**hydN Electron transport protein HydN, Escherichia coli**

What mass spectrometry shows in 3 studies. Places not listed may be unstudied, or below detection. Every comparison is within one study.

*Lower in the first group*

  fur deletion vs wild type, anaerobic growth [uropathogenic Escherichia coli CFT073 cells grown in MOPS glucose minimal medium]: 21-fold (n=3)
  fur ryhB double deletion vs wild type, anaerobic growth [uropathogenic Escherichia coli CFT073 cells grown in MOPS glucose minimal medium]: 6.2-fold (n=3)
  aerobic vs anaerobic growth, wild type [Escherichia coli K-12 MG1655 cells grown in MOPS glucose minimal medium]: 8.5-fold (n=3)
  nitroxoline-resistant mutant M7 vs wild type [Escherichia coli ATCC 25922 grown to early stationary phase in Mueller-Hinton broth]: 1.8-fold (n=4)
  nitroxoline-resistant mutant M10 vs wild type [Escherichia coli ATCC 25922 grown to early stationary phase in Mueller-Hinton broth]: quantified only in wild type (n=4)
  corramycin (0.125x MIC) vs DMSO [Escherichia coli ATCC 25922 cells grown in LB to early stationary phase]: 3.2-fold (n=4)